**Slc25a1 – Tricarboxylate transport protein, mitochondrial in Mus musculus (entries 1 to 228 of 457)**

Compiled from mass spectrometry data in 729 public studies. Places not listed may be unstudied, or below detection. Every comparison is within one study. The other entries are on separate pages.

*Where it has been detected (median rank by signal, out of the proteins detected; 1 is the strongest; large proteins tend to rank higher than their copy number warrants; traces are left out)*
• adipose tissue	#120 of 6500 (1 study)
• gonadal adipose tissue	#160 of 6400 (1 study)
• gonadal white adipocytes	#220 of 7600 (1 study)
• subcutaneous white adipose tissue	#200 of 6100 (3 studies, 140 to 240)
• brown adipose tissue	#190 of 3800 (12 studies, middle half 170 to 260)
• superior mesenteric artery	#170 of 2400 (1 study)
• hepatocytes	#270 of 3600 (6 studies, 200 to 2100)
• kidney tubules	#350 of 6100 (2 studies, 330 to 370)
• dorsal root ganglion	#430 of 7900 (3 studies, 330 to 1100)
• gastric epithelial cells	#340 of 4400 (1 study)
• primary neurons	#370 of 5000 (2 studies, 290 to 450)
• proximal colon	#400 of 5900 (1 study)
• pancreatic islets	#420 of 5500 (7 studies, 300 to 910)
• MII oocytes	#420 of 5200 (3 studies, 410 to 1100)
• sciatic nerve	#480 of 6400 (5 studies, 250 to 1100)
• epididymal white adipose tissue	#430 of 4800 (5 studies, 220 to 1000)
• hippocampal neurons	#530 of 7300 (2 studies, 380 to 680)
• late 2-cell embryo	#460 of 5200 (2 studies, 420 to 500)
• cultured hippocampal neurons	#420 of 4400 (1 study)
• bone marrow-derived dendritic cells (Mus musculus with Murine coronavirus)	#340 of 2600 (1 study)
• distal colon	#530 of 6000 (1 study)
• late 1-cell embryo	#490 of 5200 (2 studies, 460 to 530)
• monocytic MDSCs	#300 of 1900 (1 study)
• lymph node fibroblastic reticular cells	#370 of 2800 (1 study)
• ileum	#570 of 6100 (1 study)
• circle of Willis	#460 of 4000 (1 study)
• cortical neurons	#560 of 5100 (8 studies, middle half 440 to 1200)
• liver	#540 of 4500 (97 studies, middle half 410 to 750)
• MIN6 cells	#620 of 5600 (2 studies, 390 to 840)
• IMG microglial cells	#740 of 7700 (2 studies, 680 to 810)
• sperm	#560 of 4200 (3 studies, 240 to 940)
• reprogrammed hepatocytes	#550 of 3800 (1 study)
• large intestine	#770 of 7300 (1 study)
• submandibular gland	#570 of 3900 (1 study)
• calvarial osteoblasts	#640 of 4800 (1 study)
• Paneth cells	#660 of 4600 (1 study)
• pulmonary artery smooth muscle cells	#470 of 2200 (1 study)
• intestinal epithelial cells	#850 of 7300 (1 study)
• thoracic aorta	#890 of 7900 (1 study)
• back skin dermis	#440 of 1900 (1 study)
• small intestine epithelium	#680 of 4200 (2 studies, 600 to 760)
• Paneth cells (Mus musculus with Salmonella enterica)	#710 of 4600 (1 study)
• colon epithelium (Mus musculus with Citrobacter rodentium)	#850 of 6300 (1 study)
• brain endothelial cells	#700 of 4300 (5 studies, 350 to 1100)
• BMA3.1A7 cells	#800 of 5500 (1 study)
• Neuro-2a cells	#790 of 5200 (4 studies, 710 to 1300)
• sublingual gland	#690 of 3900 (1 study)
• kidney (Mus musculus with Mouse kidney parvovirus)	#510 of 2100 (1 study)
• granulosa cells	#630 of 3200 (1 study)
• hematopoietic progenitor cells	#900 of 6600 (1 study)
• subcutaneous adipose tissue	#890 of 6200 (2 studies, 140 to 1600)
• astrocytes	#930 of 6800 (2 studies, 830 to 1000)
• kidney	#780 of 4800 (28 studies, middle half 680 to 920)
• primary hepatocytes	#790 of 4900 (2 studies, 360 to 1200)
• cortical cultures	#740 of 4200 (1 study)
• ear dermis	#510 of 2000 (1 study)
• stomach	#1000 of 7700 (3 studies, 600 to 1100)
• preosteoclasts	#870 of 5600 (1 study)
• cerebral microvessels	#570 of 2300 (1 study)
• cultured microglia	#990 of 7000 (1 study)
• spinal cord macrophages	#1100 of 8400 (1 study)
• cortical cultures (Mus musculus with Human alphaherpesvirus 1)	#780 of 4100 (1 study)
• brainstem	#710 of 3300 (1 study)
• NSC-34 cells	#980 of 6300 (1 study)
• aorta	#750 of 3600 (5 studies, 550 to 990)
• liver-recruited macrophages	#860 of 4600 (1 study)
• tendon	#770 of 3600 (1 study)
• J774A.1 cells	#1000 of 5900 (1 study)
• tenocytes	#1000 of 6200 (1 study)
• paw skin	#1100 of 6900 (2 studies, 840 to 1400)
• glomeruli	#1300 of 9700 (1 study)
• germinal vesicle oocytes	#810 of 3800 (2 studies, 770 to 850)
• Hepa 1-6 cells	#1000 of 6100 (2 studies, 950 to 1100)
• intestinal organoids	#900 of 4600 (3 studies, 380 to 1200)
• jejunum	#890 of 4500 (4 studies, 730 to 1400)
• pancreatic cancer cells	#1100 of 7100 (1 study)
• testis	#980 of 5100 (8 studies, middle half 560 to 1300)
• aortic root	#690 of 2400 (1 study)
• thalamus	#1300 of 8800 (1 study)
• forebrain	#1200 of 7600 (1 study)
• hepatoma cells	#1300 of 8600 (1 study)
• pancreas	#1000 of 4800 (4 studies, 480 to 1300)
• hypothalamus	#1000 of 5000 (8 studies, middle half 850 to 1100)
• mixed forebrain culture	#840 of 3300 (1 study)
• spinal cord	#830 of 3300 (5 studies, 500 to 2300)
• Hoxb8-derived macrophages	#1000 of 5100 (2 studies, 960 to 1100)
• 8-cell embryo	#720 of 2400 (3 studies, 390 to 1400)
• fibroblasts	#1200 of 6400 (2 studies, 1100 to 1300)
• morula	#870 of 3300 (3 studies, 500 to 1400)
• lung	#1200 of 5700 (19 studies, middle half 800 to 1900)
• macrophages	#1100 of 5500 (2 studies, 950 to 1300)
• 4-cell embryo	#700 of 2000 (3 studies, 450 to 1100)
• alveolar type 2 cells	#940 of 3700 (1 study)
• inhibitory forebrain neurons	#950 of 3800 (1 study)
• blood basophils	#950 of 3700 (1 study)
• EpH4 cells	#660 of 1800 (1 study)
• cecum	#1000 of 4200 (1 study)
• oocytes	#830 of 2800 (6 studies, 360 to 940)
• blastocyst	#1000 of 4200 (3 studies, 590 to 2600)
• peritoneal macrophages	#1300 of 6800 (1 study)
• kidney cortex	#650 of 1700 (1 study)
• BV-2 cells	#1300 of 6100 (4 studies, 980 to 2700)
• podocytes	#1200 of 5500 (2 studies, 760 to 1600)
• bone marrow-derived macrophages	#980 of 3600 (13 studies, middle half 780 to 1200)
• intestinal villus	#530 of 1000 (1 study)
• bone marrow inflammatory monocytes	#1400 of 6700 (1 study)
• thymus	#1500 of 7800 (3 studies, 800 to 2400)
• Y1 cells	#970 of 3400 (1 study)
• LM3 cells	#1300 of 5800 (1 study)
• MEF cells	#1200 of 5100 (1 study)
• cortico-hippocampal neurons	#1000 of 3800 (1 study)
• colon	#980 of 3400 (11 studies, middle half 860 to 1100)
• intestine	#1300 of 6000 (4 studies, 460 to 1900)
• alveolar macrophages	#1100 of 4000 (1 study)
• embryonic fibroblasts	#1300 of 5900 (22 studies, middle half 1000 to 1700)
• striatum	#1300 of 6100 (6 studies, 890 to 1900)
• microglia	#1300 of 6000 (9 studies, middle half 1200 to 1700)
• marginal zone B cells	#1200 of 4900 (1 study)
• GT1-7 cells	#1100 of 3700 (1 study)
• splenic marginal zone B cells	#1200 of 4900 (1 study)
• bone marrow-derived dendritic cells	#960 of 2900 (2 studies, 330 to 1600)
• intestinal crypt (Paneth cell-enriched)	#560 of 1000 (1 study)
• C2C12 cells	#1400 of 6100 (2 studies, 1000 to 1700)
• prostate	#990 of 3100 (2 studies, 820 to 1200)
• RAW264.7 cells	#1300 of 5100 (4 studies, 1200 to 1800)
• small intestine	#1400 of 6000 (2 studies, 1200 to 1600)
• blood myeloid cells	#1400 of 6000 (1 study)
• naive CD4+ T cells	#1100 of 3800 (1 study)
• Hoxb8-FL cells	#940 of 2600 (1 study)
• gonadal white adipose tissue	#600 of 1000 (1 study)
• visceral adipose tissue	#1500 of 6300 (2 studies, 250 to 2700)
• bEnd.3 cells	#1400 of 5300 (2 studies, 1100 to 1600)
• hippocampal slice culture	#780 of 1800 (1 study)
• cortex	#1400 of 5400 (2 studies, 1300 to 1500)
• skin fibroblasts	#1400 of 5400 (1 study)
• splenic red pulp macrophages	#1500 of 6400 (1 study)
• lung fibroblasts	#1600 of 7100 (1 study)
• prefrontal cortex	#1500 of 6200 (3 studies, 1200 to 2200)
• bone marrow	#1500 of 6200 (3 studies, 970 to 1700)
• cerebellum	#1500 of 5700 (8 studies, middle half 1300 to 1700)
• leukemia stem cells	#1500 of 6100 (2 studies)
• olfactory bulb	#1300 of 4800 (2 studies, 1200 to 1500)
• B16 cells	#1400 of 5600 (1 study)
• glomerulus	#1200 of 4200 (5 studies, 520 to 3000)
• nucleus pulposus	#1300 of 4300 (1 study)
• activated splenocytes	#1400 of 5000 (1 study)
• cancer-associated fibroblasts	#1500 of 5500 (1 study)
• embryonic cerebral cortex	#1500 of 6200 (2 studies, 1100 to 1900)
• right atrium	#1500 of 5500 (2 studies, 1100 to 1800)
• Ba/F3 cells	#1400 of 4900 (3 studies, 820 to 1600)
• trachea	#710 of 1300 (1 study)
• KP-1 cells	#1200 of 3600 (1 study)
• mesangial cells	#1200 of 3500 (1 study)
• bone marrow-derived macrophages (Mus musculus with Mycobacterium avium)	#930 of 2100 (1 study)
• peritoneal mast cells	#1400 of 4700 (1 study)
• Th17 cells	#1400 of 4600 (2 studies, 1300 to 1400)
• intestinal crypts	#1200 of 3800 (2 studies, 650 to 1800)
• embryo	#1500 of 5400 (2 studies, 610 to 2400)
• pancreatic cancer organoids	#1500 of 5100 (1 study)
• corpus callosum	#1500 of 5100 (2 studies, 1300 to 1600)
• colon epithelial cells	#1400 of 4700 (5 studies, 360 to 3200)
• preCFU-E bone marrow progenitors	#1400 of 4400 (1 study)
• ileum (Mus musculus with Schistosoma mansoni)	#670 of 1100 (1 study)
• back skin	#1200 of 3600 (1 study)
• cerebral cortex	#1400 of 4800 (14 studies, middle half 1000 to 1900)
• spinal cord stem cell cultures	#1400 of 4900 (1 study)
• natural killer cells	#1400 of 4600 (2 studies, 740 to 2100)
• intestinal smooth muscle	#650 of 960 (1 study)
• forebrain excitatory neurons	#1400 of 4700 (1 study)
• cornea	#660 of 1000 (2 studies, 590 to 740)
• spermatocytes	#1800 of 7000 (1 study)
• activated B cells	#1900 of 7800 (2 studies, 1600 to 2100)
• brain	#1500 of 5000 (40 studies, middle half 1100 to 1900)
• cortical astrocytes	#1700 of 6500 (1 study)
• metaphase II oocytes	#870 of 1600 (1 study)
• hippocampus	#1400 of 4500 (37 studies, middle half 1200 to 1800)
• gastruloids	#1500 of 5000 (1 study)
• muscle	#1300 of 3500 (2 studies, 1000 to 1600)
• pericytes	#1600 of 5000 (1 study)
• cortical GFP-negative cells	#1400 of 3900 (2 studies, 1100 to 1700)
• ovary	#1800 of 6900 (2 studies, 1000 to 2700)
• KPK cells	#1300 of 3700 (1 study)
• kidney glomerulus	#2100 of 8800 (1 study)
• posterior presomitic mesoderm	#1900 of 7400 (1 study)
• colon (Mus musculus with Citrobacter rodentium)	#1600 of 4700 (1 study)
• small cell lung cancer cells	#1700 of 5700 (1 study)
• pre-B cells	#1300 of 3100 (1 study)
• B cells	#1800 of 6000 (3 studies, 1500 to 3800)
• Th2 cells	#2000 of 7200 (2 studies, 1900 to 2000)
• lung neutrophils	#1400 of 3800 (1 study)
• oocytes and preimplantation embryos	#1200 of 2600 (1 study)
• 1-cell embryo	#1100 of 2000 (2 studies, 780 to 1300)
• embryo head	#2100 of 7400 (1 study)
• Hoxb8 progenitor cells	#1700 of 4800 (1 study)
• 2-cell embryo	#1000 of 1800 (2 studies, 640 to 1400)
• spleen B cells	#1800 of 5900 (2 studies, 1800 to 1900)
• ventral tegmental area	#1400 of 3200 (1 study)
• Purkinje cells	#1200 of 2600 (1 study)
• spleen	#1900 of 6300 (12 studies, middle half 1500 to 2200)
• nucleus accumbens	#1000 of 1900 (1 study)
• liver sinusoidal endothelial cells	#2000 of 6500 (1 study)
• blood progenitor cells	#2200 of 8300 (1 study)
• anterior presomitic mesoderm	#2100 of 7500 (1 study)
• CD4+ T cells	#2100 of 7100 (7 studies, 1100 to 2600)
• cortical thymic epithelial cells	#1300 of 2900 (1 study)
• Hoxb8-derived neutrophils	#1500 of 3900 (1 study)
• AML cells	#1800 of 5600 (1 study)
• pluripotent stem cells	#2100 of 7000 (1 study)
• neuroblastoma tumor	#2300 of 8200 (2 studies, 2000 to 2500)
• lineage-negative bone marrow cells	#1600 of 4000 (1 study)
• left atrium	#1800 of 5300 (2 studies, 1200 to 2400)
• full-grown oocytes	#1600 of 3800 (2 studies, 1500 to 1600)
• spermatogonia	#2000 of 5900 (2 studies, 1600 to 2300)
• C2C12 myotubes	#1500 of 3700 (4 studies, 860 to 1700)
• RAW264.7 cells (Mus musculus with Streptococcus suis)	#1400 of 2800 (1 study)
• lung adenocarcinoma cells	#1900 of 5500 (1 study)
• retina	#1800 of 4600 (8 studies, middle half 1600 to 2200)
• preMegE bone marrow progenitors	#1700 of 4200 (1 study)
• NIH-3T3 cells	#1800 of 4900 (7 studies, 730 to 2500)
• immortalized bone marrow-derived macrophages	#1900 of 5100 (3 studies, 950 to 2300)
• skin	#1300 of 2600 (3 studies, 1000 to 1500)
• somites	#2300 of 7500 (1 study)
• γδT17 cells	#2100 of 6100 (1 study)
• peritoneal exudate cells	#1800 of 4700 (1 study)
• N9 microglia	#2100 of 6300 (1 study)
• activated T cells	#1300 of 2300 (1 study)
• lymph node T cells	#2200 of 7000 (1 study)
• RIL-175 cells	#1200 of 1900 (1 study)